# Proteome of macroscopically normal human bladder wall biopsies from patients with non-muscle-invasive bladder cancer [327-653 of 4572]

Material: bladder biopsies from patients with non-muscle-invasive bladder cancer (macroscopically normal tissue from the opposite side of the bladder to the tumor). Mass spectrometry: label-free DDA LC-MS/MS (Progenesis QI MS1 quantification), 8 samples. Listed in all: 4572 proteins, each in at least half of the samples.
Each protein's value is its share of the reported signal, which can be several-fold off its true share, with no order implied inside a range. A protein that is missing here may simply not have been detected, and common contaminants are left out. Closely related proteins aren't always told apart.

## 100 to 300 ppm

- ABHD14B
- ACADVL
- ACO2
- ACTR1A
- ACTR2
- ADIRF
- AGR2
- AHCY
- AKAP12
- AKR1A1/AKR1E2
- AKR1B1
- AKR1C3
- ALDH1A1
- ALDH1B1
- ALDH2
- ALDH4A1
- ALDH9A1
- ANP32A
- ANXA11
- ANXA4
- ANXA7
- AP1B1
- APEX1
- APOA4
- APOC3
- APOE
- AQP1
- ARHGEF1
- ARL6IP5
- ARPC2
- ARPC4
- ASAH1
- ASPH
- ASS1
- ATG3
- ATL3
- ATP1A1
- ATP2A2
- ATP2B4
- ATP5PD
- ATP5PO
- AZGP1
- BANF1
- C9
- CA2
- CALU
- CAND1
- CAPG
- CAPN2
- CAPZB
- CAST
- CAT
- CCT2
- CCT3/CDO1
- CCT4
- CCT5
- CCT6A
- CCT7
- CCT8
- CD44
- CD55
- CDC37
- CDC42
- CES1
- CFH
- CFL2
- COL12A1
- COL4A1
- CORO1A
- COTL1
- COX5A
- COX6B1
- CPA3
- CRYAB
- CRYZ
- CS
- CTNNA1
- CTSB
- CTTN
- CYB5A
- DAZAP1
- DBNL
- DECR1
- DEFA1
- DLD
- DLST
- DYNC1H1/TMEM86A
- DYNLL1
- ECH1
- ECHS1
- EEF1B2
- EEF1D
- EEF1G
- EFEMP1
- EHD3
- EIF4A1
- EPHX1
- EPRS1
- EPX
- ERP29
- ESYT1
- F2
- FABP4
- FBLN2
- FBP1
- FH
- FKBP1A
- FSCN1
- FUS
- GCDH
- GLO1
- GLOD4
- GLUD1
- GNAI1
- GNAO1/GNA12
- GORASP2
- GOT2
- GRHPR/SPOPL
- GSR
- GSTM1
- GSTO1
- H1-0
- H1-5
- H2AC1
- H2AZ2
- HADH
- HADHB
- HDGF
- HINT1
- HK1
- HLA-B
- HLA-DRA
- HLA-DRB1
- HMGB1
- HMGB1P1
- HMGCS2
- HNRNPA0
- HNRNPA3
- HNRNPC
- HNRNPCL1
- HNRNPD
- HNRNPF
- HNRNPH1
- HNRNPL
- HNRNPR
- HNRNPUL2
- HPGD
- HRG
- HSP90AA2P
- HSP90AA5P
- HSP90AB4P
- HSPB7
- HSPE1
- IDH2
- IGKV2D-28
- IL2RA
- ILF2
- ILK
- ITIH1
- ITIH2
- ITIH4
- JCHAIN
- KRT20/ODAD1
- LAMA5
- LASP1
- LGALS3
- LIMS2
- LMAN2
- LMNB1
- LTF
- MAOA/ARHGAP22
- MAOB
- MAP1B
- MAP4
- MCAM
- MFAP4
- MGST3
- MT-CO2
- MTPN
- MVP
- MXRA7
- MYADM
- NACA
- NIBAN1
- NME1
- NME2P1
- NONO
- NUTF2
- OLFML1
- OLFML3
- PCBP2
- PDCD6IP
- PDHB
- PDIA4
- PDIA6
- PDLIM3
- PEA15
- PFKP
- PGD
- PGLS
- PGM1
- PGM2
- PGRMC1
- PHB1
- PHB2
- PLG
- PLS3
- PMP2
- POSTN
- PPA1
- PPP1CA
- PPP2CA
- PPP2R1A
- PRKACA/PRKACG
- PRKCSH
- PRKDC
- PSMA4
- PSMA5
- PSMA8
- PSMD3
- PSME1
- PSME2
- PTBP1
- PTGES3
- PTGIS
- PTGR1
- RAB10/RAB15/RAB33B
- RAB1A
- RAB5B
- RAB6A
- RAB7A
- RACK1
- RAN
- RAP1B
- RCN1
- RHOA
- RIMOC1
- RNASE2
- RPL10
- RPL10A
- RPL11
- RPL12
- RPL13
- RPL17
- RPL18
- RPL22
- RPL23
- RPL23A
- RPL3
- RPL30
- RPL34
- RPL4
- RPL7
- RPL7A
- RPL8
- RPL9
- RPLP0
- RPLP0P6
- RPN1
- RPN2
- RPS12
- RPS17
- RPS19
- RPS2
- RPS24
- RPS3
- RPS4X
- RPS5
- RPS6
- RPS7
- RPS8
- RRAS
- RRAS2
- S100A4
- SCCPDH
- SDHA
- SEPTIN11/SEPTIN14
- SEPTIN7
- SEPTIN9
- SERPINB1
- SERPINB6
- SERPINF1
- SERPING1
- SERPINH1
- SET
- SH3BGRL3
- SLC25A4
- SLC4A1
- SLMAP/SH3BP5
- SOD2
- SPON1
- SPTAN1
- SPTBN1
- SRI
- SRSF1
- SRSF3
- STIP1
- STOM/STOML3
- SUCLG1
- SUMO2
- TES
- THY1
- TINAGL1
- TMED10
- TMEM43
- TMT1A
- TNXB
- TPM3
- TSN
- TUBA1C
- TUBA4A
- TUFM
- TXNDC5
- TXNRD1
- TYMP
- UBE2L3/ZC3H6
- UBE2N
- UBE2V1
- UCHL1
- UQCRC2
- USP48
- VCAN
- VDAC3
- VWA1
- XRCC6
- YWHAG
- YWHAH